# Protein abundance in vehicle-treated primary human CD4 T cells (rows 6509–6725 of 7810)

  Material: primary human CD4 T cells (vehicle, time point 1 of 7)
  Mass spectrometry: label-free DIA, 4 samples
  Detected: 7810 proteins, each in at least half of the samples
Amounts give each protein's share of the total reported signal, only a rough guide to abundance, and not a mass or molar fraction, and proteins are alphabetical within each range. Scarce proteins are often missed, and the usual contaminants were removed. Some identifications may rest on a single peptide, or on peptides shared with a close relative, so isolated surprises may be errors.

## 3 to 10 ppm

| gene | protein id | name |
| --- | --- | --- |
| ABCB1 | P08183 | ATP-dependent translocase ABCB1 |
| ABCB8 | Q9NUT2 | Mitochondrial potassium channel ATP-binding subunit |
| ABCG1 | P45844 | ATP-binding cassette sub-family G member 1 |
| ACP6 | Q9NPH0 | Lysophosphatidic acid phosphatase type 6 |
| ACTMAP | Q5BKX5 | Actin maturation protease |
| ADPRH | P54922 | ADP-ribosylhydrolase ARH1 |
| AGGF1 | Q8N302 | Angiogenic factor with G patch and FHA domains 1 |
| AKIRIN2 | Q53H80 | Akirin-2 |
| AKR1B15 | C9JRZ8 | Aldo-keto reductase family 1 member B15 |
| ALG10/ALG10B | Q5BKT4 | Dol-P-Glc:Glc(2)Man(9)GlcNAc(2)-PP-Dol alpha-1,2-glucosyltransferase |
| ANAPC10 | Q9UM13 | Anaphase-promoting complex subunit 10 |
| ANGEL2 | Q5VTE6 | Protein angel homolog 2 |
| ANK1 | P16157 | Ankyrin-1 |
| ANKRD11 | Q6UB99 | Ankyrin repeat domain-containing protein 11 |
| ANKRD16 | Q6P6B7 | Ankyrin repeat domain-containing protein 16 |
| ANKRD27 | Q96NW4 | Ankyrin repeat domain-containing protein 27 |
| ANKRD39 | Q53RE8 | Ankyrin repeat domain-containing protein 39 |
| ANKRD40 | Q6AI12 | Ankyrin repeat domain-containing protein 40 |
| AP2S1 | P53680 | AP-2 complex subunit sigma |
| AP4B1 | Q9Y6B7 | AP-4 complex subunit beta-1 |
| ARHGEF5 | Q12774 | Rho guanine nucleotide exchange factor 5 |
| ARL15 | Q9NXU5 | ADP-ribosylation factor-like protein 15 |
| ARL6 | Q9H0F7 | ADP-ribosylation factor-like protein 6 |
| ASB1 | Q9Y576 | Ankyrin repeat and SOCS box protein 1 |
| ASB2 | Q96Q27 | Ankyrin repeat and SOCS box protein 2 |
| ASB6 | Q9NWX5 | Ankyrin repeat and SOCS box protein 6 |
| ASTE1 | Q2TB18 | Single-strand DNA endonuclease ASTE1 |
| ATG2A | Q2TAZ0 | Autophagy-related protein 2 homolog A |
| ATP11C | Q8NB49 | Phospholipid-transporting ATPase IG |
| ATP8A1 | Q9Y2Q0 | Phospholipid-transporting ATPase IA |
| B3GALT6 | Q96L58 | Beta-1,3-galactosyltransferase 6 |
| BCOR | Q6W2J9 | BCL-6 corepressor |
| BRAF | P15056 | Serine/threonine-protein kinase B-raf |
| BRPF1 | P55201 | Peregrin |
| BTBD2 | Q9BX70 | BTB/POZ domain-containing protein 2 |
| BUB1 | O43683 | Mitotic checkpoint serine/threonine-protein kinase BUB1 |
| C15orf39 | Q6ZRI6 | Uncharacterized protein C15orf39 |
| CAPN15 | O75808 | Calpain-15 |
| CCND2 | P30279 | G1/S-specific cyclin-D2 |
| CCSAP | Q6IQ19 | Centriole, cilia and spindle-associated protein |
| CD200 | P41217 | OX-2 membrane glycoprotein |
| CD79B | P40259 | B-cell antigen receptor complex-associated protein beta chain |
| CDAN1 | Q8IWY9 | Codanin-1 |
| CDC25B | P30305 | M-phase inducer phosphatase 2 |
| CDC25C | P30307 | M-phase inducer phosphatase 3 |
| CEP120 | Q8N960 | Centrosomal protein of 120 kDa |
| CEP43 | O95684 | Centrosomal protein 43 |
| CFAP36 | Q96G28 | Cilia- and flagella-associated protein 36 |
| CKS2 | P33552 | Cyclin-dependent kinases regulatory subunit 2 |
| CLCN3 | P51790 | H(+)/Cl(-) exchange transporter 3 |
| CLP1 | Q92989 | Polyribonucleotide 5'-hydroxyl-kinase Clp1 |
| CMTR2 | Q8IYT2 | Cap-specific mRNA (nucleoside-2'-O-)-methyltransferase 2 |
| COA5 | Q86WW8 | Cytochrome c oxidase assembly factor 5 |
| COPRS | Q9NQ92 | Coordinator of PRMT5 and differentiation stimulator |
| COX10 | Q12887 | Protoheme IX farnesyltransferase, mitochondrial |
| COX11 | Q9Y6N1 | Cytochrome c oxidase assembly protein COX11, mitochondrial |
| CREM | Q03060 | cAMP-responsive element modulator |
| CST9 | Q5W186 | Cystatin-9 |
| CTSW | P56202 | Cathepsin W |
| CWF19L2 | Q2TBE0 | CWF19-like protein 2 |
| CYP4V2 | Q6ZWL3 | Cytochrome P450 4V2 |
| DCAF6 | Q58WW2 | DDB1- and CUL4-associated factor 6 |
| DDHD2 | O94830 | Triacylglycerol hydrolase DDHD2 |
| DGKH | Q86XP1 | Diacylglycerol kinase eta |
| DHX34 | Q14147 | Probable ATP-dependent RNA helicase DHX34 |
| DHX58 | Q96C10 | ATP-dependent RNA helicase DHX58 |
| DIPK2A | Q8NDZ4 | Divergent protein kinase domain 2A |
| DNAJC14 | Q6Y2X3 | DnaJ homolog subfamily C member 14 |
| ECHDC2 | Q86YB7 | Enoyl-CoA hydratase domain-containing protein 2, mitochondrial |
| ELAC1 | Q9H777 | Zinc phosphodiesterase ELAC protein 1 |
| EPC2 | Q52LR7 | Enhancer of polycomb homolog 2 |
| ERF | P50548 | ETS domain-containing transcription factor ERF |
| EXT2 | Q93063 | Exostosin-2 |
| FAHD2B | Q6P2I3 | Oxaloacetate tautomerase FAHD2B, mitochondrial |
| FAM118A | Q9NWS6 | Protein FAM118A |
| FAM78A | Q5JUQ0 | Protein FAM78A |
| FBRS | Q9HAH7 | Probable fibrosin-1 |
| FBXO2 | Q9UK22 | F-box only protein 2 |
| FHIP1B | Q8N612 | FHF complex subunit HOOK-interacting protein 1B |
| FN3K | Q9H479 | Fructosamine-3-kinase |
| FOXK2 | Q01167 | Forkhead box protein K2 |
| FOXN3 | O00409 | Forkhead box protein N3 |
| GALNT6 | Q8NCL4 | Polypeptide N-acetylgalactosaminyltransferase 6 |
| GCH1 | P30793 | GTP cyclohydrolase 1 |
| GCSH | P23434 | Glycine cleavage system H protein, mitochondrial |
| GMEB2 | Q9UKD1 | Glucocorticoid modulatory element-binding protein 2 |
| GOLGA7B | Q2TAP0 | Golgin subfamily A member 7B |
| GPR180 | Q86V85 | Integral membrane protein GPR180 |
| GSTCD | Q8NEC7 | Glutathione S-transferase C-terminal domain-containing protein |
| HECA | Q9UBI9 | Headcase protein homolog |
| HEMGN | Q9BXL5 | Hemogen |
| HIVEP2 | P31629 | Transcription factor HIVEP2 |
| HIVEP3 | Q5T1R4 | Transcription factor HIVEP3 |
| HPGDS | O60760 | Hematopoietic prostaglandin D synthase |
| IDS | P22304 | Iduronate 2-sulfatase |
| ING4 | Q9UNL4 | Inhibitor of growth protein 4 |
| IP6K1 | Q92551 | Inositol hexakisphosphate kinase 1 |
| IQCB1 | Q15051 | IQ calmodulin-binding motif-containing protein 1 |
| ITGB1BP1 | O14713 | Integrin beta-1-binding protein 1 |
| ITPRIP | Q8IWB1 | Inositol 1,4,5-trisphosphate receptor-interacting protein |
| JMY | Q8N9B5 | Junction-mediating and -regulatory protein |
| JUN | P05412 | Transcription factor Jun |
| KAT2A | Q92830 | Histone acetyltransferase KAT2A |
| KAT2B | Q92831 | Histone acetyltransferase KAT2B |
| KATNAL1 | Q9BW62 | Katanin p60 ATPase-containing subunit A-like 1 |
| KDM1B | Q8NB78 | Lysine-specific histone demethylase 2 |
| KLF3 | P57682 | Krueppel-like factor 3 |
| KLHDC2 | Q9Y2U9 | Kelch domain-containing protein 2 |
| KMT2C | Q8NEZ4 | Histone-lysine N-methyltransferase 2C |
| KNL1 | Q8NG31 | Outer kinetochore KNL1 complex subunit KNL1 |
| L3HYPDH | Q96EM0 | Trans-3-hydroxy-L-proline dehydratase |
| LAX1 | Q8IWV1 | Lymphocyte transmembrane adapter 1 |
| LMO4 | P61968 | LIM domain transcription factor LMO4 |
| LST1 | O00453 | Leukocyte-specific transcript 1 protein |
| LYST | Q99698 | Lysosomal-trafficking regulator |
| MAP3K20 | Q9NYL2 | Mitogen-activated protein kinase kinase kinase 20 |
| MCU | Q8NE86 | Calcium uniporter protein, mitochondrial |
| MCUB | Q9NWR8 | Calcium uniporter regulatory subunit MCUb, mitochondrial |
| MDM1 | Q8TC05 | Nuclear protein MDM1 |
| MFSD1 | Q9H3U5 | Lysosomal dipeptide transporter MFSD1 |
| MICU1 | Q9BPX6 | Calcium uptake protein 1, mitochondrial |
| MPP7 | Q5T2T1 | MAGUK p55 subfamily member 7 |
| MRM2 | Q9UI43 | rRNA methyltransferase 2, mitochondrial |
| MTERF3 | Q96E29 | Transcription termination factor 3, mitochondrial |
| MTF2 | Q9Y483 | Metal-response element-binding transcription factor 2 |
| MTFR2 | Q6P444 | Mitochondrial fission regulator 2 |
| MTMR10 | Q9NXD2 | Myotubularin-related protein 10 |
| MTO1 | Q9Y2Z2 | 5-taurinomethyluridine-[tRNA] synthase subunit MTO1, mitochondrial |
| NIPA1 | Q7RTP0 | Magnesium transporter NIPA1 |
| NKAPD1 | Q6ZUT1 | Uncharacterized protein NKAPD1 |
| NKIRAS1 | Q9NYS0 | NF-kappa-B inhibitor-interacting Ras-like protein 1 |
| NTAQ1 | Q96HA8 | Protein N-terminal glutamine amidohydrolase |
| NUBPL | Q8TB37 | Iron-sulfur cluster transfer protein NUBPL |
| NXT1 | Q9UKK6 | NTF2-related export protein 1 |
| OGFOD1 | Q8N543 | Prolyl 3-hydroxylase OGFOD1 |
| OSBPL7 | Q9BZF2 | Oxysterol-binding protein-related protein 7 |
| PAFAH2 | Q99487 | Platelet-activating factor acetylhydrolase 2, cytoplasmic |
| PDE1B | Q01064 | Dual specificity calcium/calmodulin-dependent 3',5'-cyclic nucleotide phosphodiesterase 1B |
| PDP2 | Q9P2J9 | [Pyruvate dehydrogenase [acetyl-transferring]]-phosphatase 2, mitochondrial |
| PHC3 | Q8NDX5 | Polyhomeotic-like protein 3 |
| PHF21A | Q96BD5 | PHD finger protein 21A |
| PI4K2B | Q8TCG2 | Phosphatidylinositol 4-kinase type 2-beta |
| PIK3CA | P42336 | Phosphatidylinositol 4,5-bisphosphate 3-kinase catalytic subunit alpha isoform |
| PIMREG | Q9BSJ6 | Protein PIMREG |
| PINX1 | Q96BK5 | PIN2/TERF1-interacting telomerase inhibitor 1 |
| PLEKHA1 | Q9HB21 | Pleckstrin homology domain-containing family A member 1 |
| PLEKHM1 | Q9Y4G2 | Pleckstrin homology domain-containing family M member 1 |
| POLR3K | Q9Y2Y1 | DNA-directed RNA polymerase III subunit RPC10 |
| POMGNT1 | Q8WZA1 | Protein O-linked-mannose beta-1,2-N-acetylglucosaminyltransferase 1 |
| PPP1R3E | Q9H7J1 | Protein phosphatase 1 regulatory subunit 3E |
| PPP2R5B | Q15173 | Serine/threonine-protein phosphatase 2A 56 kDa regulatory subunit beta isoform |
| PRR3 | P79522 | Proline-rich protein 3 |
| PSMB5 | P28074 | Proteasome subunit beta type-5 |
| R3HCC1L | Q7Z5L2 | Coiled-coil domain-containing protein R3HCC1L |
| RAB28 | P51157 | Ras-related protein Rab-28 |
| RAB34 | Q9BZG1 | Ras-related protein Rab-34 |
| RABL2A/RABL2B | Q9UBK7 | Rab-like protein 2A |
| RAPGEF2 | Q9Y4G8 | Rap guanine nucleotide exchange factor 2 |
| RASSF3 | Q86WH2 | Ras association domain-containing protein 3 |
| RCBTB1 | Q8NDN9 | RCC1 and BTB domain-containing protein 1 |
| RFK | Q969G6 | Riboflavin kinase |
| RINT1 | Q6NUQ1 | RAD50-interacting protein 1 |
| RPAIN | Q86UA6 | RPA-interacting protein |
| RPLP0P6 | Q8NHW5 | Putative ribosomal protein uL10-like |
| RSPRY1 | Q96DX4 | RING finger and SPRY domain-containing protein 1 |
| SCAMP1 | O15126 | Secretory carrier-associated membrane protein 1 |
| SCO1 | O75880 | Protein SCO1 homolog, mitochondrial |
| SETD1B | Q9UPS6 | Histone-lysine N-methyltransferase SETD1B |
| SGO1 | Q5FBB7 | Shugoshin 1 |
| SIN3B | O75182 | Paired amphipathic helix protein Sin3b |
| SLC35A1 | P78382 | CMP-sialic acid transporter |
| SLC38A2 | Q96QD8 | Sodium-coupled neutral amino acid symporter 2 |
| SLMAP | Q14BN4 | Sarcolemmal membrane-associated protein |
| SNRNP35 | Q16560 | U11/U12 small nuclear ribonucleoprotein 35 kDa protein |
| SNX16 | P57768 | Sorting nexin-16 |
| SNX30 | Q5VWJ9 | Sorting nexin-30 |
| SPIN3 | Q5JUX0 | Spindlin-3 |
| STARD10 | Q9Y365 | START domain-containing protein 10 |
| STXBP5 | Q5T5C0 | Syntaxin-binding protein 5 |
| SUFU | Q9UMX1 | Suppressor of fused homolog |
| TAF10 | Q12962 | Transcription initiation factor TFIID subunit 10 |
| TASOR2 | Q5VWN6 | Protein TASOR 2 |
| TATDN2 | Q93075 | 3'-5' RNA nuclease TATDN2 |
| TINF2 | Q9BSI4 | TERF1-interacting nuclear factor 2 |
| TM6SF1 | Q9BZW5 | Transmembrane 6 superfamily member 1 |
| TMEM131 | Q92545 | Transmembrane protein 131 |
| TMEM161A | Q9NX61 | Transmembrane protein 161A |
| TMEM168 | Q9H0V1 | Transmembrane protein 168 |
| TMEM177 | Q53S58 | Transmembrane protein 177 |
| TMEM59 | Q9BXS4 | Transmembrane protein 59 |
| TNFSF14 | O43557 | Tumor necrosis factor ligand superfamily member 14 |
| TRAV13-2 | A0A0B4J235 | T cell receptor alpha variable 13-2 |
| TRIM71 | Q2Q1W2 | E3 ubiquitin-protein ligase TRIM71 |
| TRMT13 | Q9NUP7 | tRNA:m(4)X modification enzyme TRM13 homolog |
| TSC22D2 | O75157 | TSC22 domain family protein 2 |
| TXK | P42681 | Tyrosine-protein kinase TXK |
| UBE2W | Q96B02 | Ubiquitin-conjugating enzyme E2 W |
| UCK1 | Q9HA47 | Uridine-cytidine kinase 1 |
| USP20 | Q9Y2K6 | Ubiquitin carboxyl-terminal hydrolase 20 |
| USP22 | Q9UPT9 | Ubiquitin carboxyl-terminal hydrolase 22 |
| UVSSA | Q2YD98 | UV-stimulated scaffold protein A |
| VAMP4 | O75379 | Vesicle-associated membrane protein 4 |
| VCPKMT | Q9H867 | Protein N-lysine methyltransferase METTL21D |
| VPS37C | A5D8V6 | Vacuolar protein sorting-associated protein 37C |
| WDR7 | Q9Y4E6 | WD repeat-containing protein 7 |
| WDR73 | Q6P4I2 | Integrator complex assembly factor WDR73 |
| WEE1 | P30291 | Wee1-like protein kinase |
| YBEY | P58557 | Endoribonuclease YbeY |
| ZFP36 | P26651 | mRNA decay activator protein ZFP36 |
| ZNF184 | Q99676 | Zinc finger protein 184 |
| ZNF281 | Q9Y2X9 | Zinc finger protein 281 |
| ZNF362 | Q5T0B9 | Zinc finger protein 362 |
| ZNF410 | Q86VK4 | Zinc finger protein 410 |
| ZNF414 | Q96IQ9 | Zinc finger protein 414 |
| ZNF639 | Q9UID6 | Zinc finger protein 639 |
| ZNF646 | O15015 | Zinc finger protein 646 |
| ZNF655 | Q8N720 | Zinc finger protein 655 |